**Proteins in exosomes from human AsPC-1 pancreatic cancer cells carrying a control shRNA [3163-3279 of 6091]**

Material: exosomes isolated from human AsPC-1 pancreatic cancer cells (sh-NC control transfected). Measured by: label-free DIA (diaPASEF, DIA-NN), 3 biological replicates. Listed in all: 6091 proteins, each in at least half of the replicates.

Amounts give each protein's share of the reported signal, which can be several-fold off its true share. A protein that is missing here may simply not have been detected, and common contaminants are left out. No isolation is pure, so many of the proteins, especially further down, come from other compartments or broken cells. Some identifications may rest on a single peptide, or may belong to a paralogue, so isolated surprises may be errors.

  HDHD2 (Haloacid dehalogenase-like hydrolase domain-containing protein 2) [Q9H0R4] | 33 ppm
  PUM2 (Pumilio RNA binding family member 2) [A0A0C4DG68] | 33 ppm
  MED8 (Mediator of RNA polymerase II transcription subunit 8) [Q96G25] | 33 ppm
  STAG2 (Cohesin subunit SA-2) [Q8N3U4] | 33 ppm
  ANKRD28 (Serine/threonine-protein phosphatase 6 regulatory ankyrin repeat subunit A) [O15084] | 33 ppm
  NBEAL2 (Neurobeachin-like protein 2) [Q6ZNJ1] | 33 ppm
  WDR4 (tRNA (guanine-N(7)-)-methyltransferase non-catalytic subunit WDR4) [P57081] | 33 ppm
  IKBKG (NF-kappa-B essential modulator) [Q9Y6K9] | 33 ppm
  ENY2 (Transcription and mRNA export factor ENY2) [Q9NPA8] | 33 ppm
  ADGRE2 (Adhesion G protein-coupled receptor E2) [Q9UHX3] | 33 ppm
  CREBBP (CREB-binding protein) [Q92793] | 33 ppm
  DCK (Deoxycytidine kinase) [P27707] | 33 ppm
  CERT1 (Ceramide transfer protein) [Q9Y5P4] | 33 ppm
  LRBA (Lipopolysaccharide-responsive and beige-like anchor protein) [P50851] | 33 ppm
  PIGK (GPI-anchor transamidase) [Q92643] | 33 ppm
  NAXE (NAD(P)H-hydrate epimerase) [Q8NCW5] | 33 ppm
  TDRD7 (Tudor domain-containing protein 7) [Q8NHU6] | 33 ppm
  XIRP2 (Xin actin binding repeat containing 2) [A0A5F9ZH43] | 33 ppm
  RNF25 (E3 ubiquitin-protein ligase RNF25) [Q96BH1] | 33 ppm
  MGA (MAX gene-associated protein) [Q8IWI9] | 33 ppm
  NSMAF (Protein FAN) [Q92636] | 33 ppm
  OS9 (Protein OS-9) [Q13438] | 33 ppm
  FAM234A (Protein FAM234A) [Q9H0X4] | 33 ppm
  CWF19L1 (CWF19-like protein 1) [Q69YN2] | 33 ppm
  RAB22A (Ras-related protein Rab-22A) [Q9UL26] | 33 ppm
  ERCC8 (DNA excision repair protein ERCC-8) [Q13216] | 33 ppm
  TECPR1 (Tectonin beta-propeller repeat-containing protein 1) [Q7Z6L1] | 33 ppm
  GPN1 (GPN-loop GTPase 1) [Q9HCN4] | 33 ppm
  PRMT3 (Protein arginine N-methyltransferase 3) [O60678] | 33 ppm
  NCS1 (Neuronal calcium sensor 1) [P62166] | 33 ppm
  LARP7 (La-related protein 7) [Q4G0J3] | 33 ppm
  CHCHD3 (MICOS complex subunit MIC19) [Q9NX63] | 33 ppm
  TMED4 (Transmembrane emp24 domain-containing protein 4) [Q7Z7H5] | 32 ppm
  PAPOLA (Poly(A) polymerase alpha) [P51003] | 32 ppm
  TOR1AIP1 (Torsin-1A-interacting protein 1) [Q5JTV8] | 32 ppm
  AGFG2 (Arf-GAP domain and FG repeat-containing protein 2) [O95081] | 32 ppm
  WASL (Actin nucleation-promoting factor WASL) [O00401] | 32 ppm
  ACADVL (Very long-chain specific acyl-CoA dehydrogenase, mitochondrial) [P49748] | 32 ppm
  AQP1 (Aquaporin-1) [P29972] | 32 ppm
  KIF1B (Kinesin-like protein KIF1B) [O60333] | 32 ppm
  HSPA4L (Heat shock 70 kDa protein 4L) [O95757] | 32 ppm
  SLC29A1 (Equilibrative nucleoside transporter 1) [Q99808] | 32 ppm
  DDX42 (ATP-dependent RNA helicase DDX42) [Q86XP3] | 32 ppm
  GNL2 (Nucleolar GTP-binding protein 2) [Q13823] | 32 ppm
  DTNA (Dystrobrevin alpha) [Q9Y4J8] | 32 ppm
  NOL6 (Nucleolar protein 6) [Q9H6R4] | 32 ppm
  PDHX (Pyruvate dehydrogenase protein X component, mitochondrial) [O00330] | 32 ppm
  INTS6 (Integrator complex subunit 6) [Q9UL03] | 32 ppm
  UAP1 (UDP-N-acetylhexosamine pyrophosphorylase) [Q16222] | 32 ppm
  FLNC (Filamin-C) [Q14315] | 32 ppm
  PPP6R1 (Serine/threonine-protein phosphatase 6 regulatory subunit 1) [Q9UPN7] | 32 ppm
  CKAP4 (Cytoskeleton-associated protein 4) [Q07065] | 32 ppm
  ZC3H11A (Zinc finger CCCH domain-containing protein 11A) [O75152] | 32 ppm
  MED6 (Mediator of RNA polymerase II transcription subunit 6) [O75586] | 32 ppm
  SULF2 (Extracellular sulfatase Sulf-2) [Q8IWU5] | 32 ppm
  PIK3C2A (Phosphatidylinositol 4-phosphate 3-kinase C2 domain-containing subunit alpha) [O00443] | 32 ppm
  DIS3L2 (DIS3-like exonuclease 2) [Q8IYB7] | 32 ppm
  SEC61A1 (Protein transport protein Sec61 subunit alpha isoform 1) [P61619] | 32 ppm
  PGAP1 (GPI inositol-deacylase) [Q75T13] | 32 ppm
  TBC1D5 (TBC1 domain family member 5) [Q92609] | 32 ppm
  TXNDC5 (Thioredoxin domain-containing protein 5) [Q8NBS9] | 32 ppm
  GMIP (GEM-interacting protein) [Q9P107] | 32 ppm
  UBR5 (E3 ubiquitin-protein ligase UBR5) [O95071] | 32 ppm
  TOM1L1 (TOM1-like protein 1) [O75674] | 32 ppm
  ITSN2 (Intersectin-2) [Q9NZM3] | 32 ppm
  POLR1A (DNA-directed RNA polymerase I subunit RPA1) [O95602] | 32 ppm
  FDFT1 (Squalene synthase) [P37268] | 32 ppm
  NQO2 (Ribosyldihydronicotinamide dehydrogenase [quinone]) [P16083] | 32 ppm
  CXXC1 (CXXC-type zinc finger protein 1) [Q9P0U4] | 32 ppm
  RGCC (Regulator of cell cycle RGCC) [Q9H4X1] | 32 ppm
  MAP7D1 (MAP7 domain-containing protein 1) [Q3KQU3] | 32 ppm
  DCUN1D5 (DCN1-like protein 5) [Q9BTE7] | 32 ppm
  EIF4G3 (Eukaryotic translation initiation factor 4 gamma 3) [O43432] | 32 ppm
  FERMT2 (Fermitin family homolog 2) [Q96AC1] | 32 ppm
  GTF2E2 (Transcription initiation factor IIE subunit beta) [P29084] | 32 ppm
  NDUFS8 (NADH dehydrogenase [ubiquinone] iron-sulfur protein 8, mitochondrial) [O00217] | 32 ppm
  PTER (N-acetyltaurine hydrolase) [Q96BW5] | 32 ppm
  MOGS (Mannosyl-oligosaccharide glucosidase) [Q13724] | 32 ppm
  LRWD1 (Leucine-rich repeat and WD repeat-containing protein 1) [Q9UFC0] | 32 ppm
  YIPF3 (Protein YIPF3) [Q9GZM5] | 32 ppm
  EXOSC3 (Exosome complex component RRP40) [Q9NQT5] | 32 ppm
  NIT1 (Deaminated glutathione amidase) [Q86X76] | 32 ppm
  EBNA1BP2 (Probable rRNA-processing protein EBP2) [Q99848] | 32 ppm
  COMMD7 (COMM domain-containing protein 7) [Q86VX2] | 32 ppm
  TMPO (Lamina-associated polypeptide 2, isoform alpha) [P42166] | 32 ppm
  LIMD2 (LIM domain-containing protein 2) [Q9BT23] | 32 ppm
  SNX8 (Sorting nexin-8) [Q9Y5X2] | 31 ppm
  HEATR5B (HEAT repeat-containing protein 5B) [Q9P2D3] | 31 ppm
  RELCH (RAB11-binding protein RELCH) [Q9P260] | 31 ppm
  OTUD4 (OTU domain-containing protein 4) [Q01804] | 31 ppm
  EPHX2 (Bifunctional epoxide hydrolase 2) [P34913] | 31 ppm
  GSTM2 (Glutathione S-transferase Mu 2) [P28161] | 31 ppm
  IARS2 (Isoleucine--tRNA ligase, mitochondrial) [Q9NSE4] | 31 ppm
  PTCD3 (Small ribosomal subunit protein mS39) [Q96EY7] | 31 ppm
  VAMP7 (Vesicle-associated membrane protein 7) [P51809] | 31 ppm
  STAT6 (Signal transducer and activator of transcription 6) [P42226] | 31 ppm
  FCHO2 (F-BAR domain only protein 2) [Q0JRZ9] | 31 ppm
  NF2 (Merlin) [P35240] | 31 ppm
  YPEL5 (Protein yippee-like 5) [P62699] | 31 ppm
  PRAG1 (Inactive tyrosine-protein kinase PRAG1) [Q86YV5] | 31 ppm
  PPP1R2 (Protein phosphatase inhibitor 2) [P41236] | 31 ppm
  CWC22 (Pre-mRNA-splicing factor CWC22 homolog) [Q9HCG8] | 31 ppm
  CLASRP (CLK4-associating serine/arginine rich protein) [Q8N2M8] | 31 ppm
  COL10A1 (Collagen alpha-1(X) chain) [Q03692] | 31 ppm
  KCNJ2 (Inward rectifier potassium channel 2) [P63252] | 31 ppm
  AGO2 (Protein argonaute-2) [Q9UKV8] | 31 ppm
  RNF115 (E3 ubiquitin-protein ligase RNF115) [Q9Y4L5] | 31 ppm
  ARSA (Arylsulfatase A) [P15289] | 31 ppm
  GP2 (Pancreatic secretory granule membrane major glycoprotein GP2) [P55259] | 31 ppm
  CYP51A1 (Lanosterol 14-alpha demethylase) [Q16850] | 31 ppm
  GAA (Lysosomal alpha-glucosidase) [P10253] | 31 ppm
  SAP130 (Histone deacetylase complex subunit SAP130) [Q9H0E3] | 31 ppm
  NABP2 (SOSS complex subunit B1) [Q9BQ15] | 31 ppm
  TUBB2B (Tubulin beta-2B chain) [Q9BVA1] | 31 ppm
  RAB33A (Ras-related protein Rab-33A) [Q14088] | 31 ppm
  MINDY1 (Ubiquitin carboxyl-terminal hydrolase MINDY-1) [Q8N5J2] | 31 ppm
  MKRN2 (E3 ubiquitin-protein ligase makorin-2) [Q9H000] | 31 ppm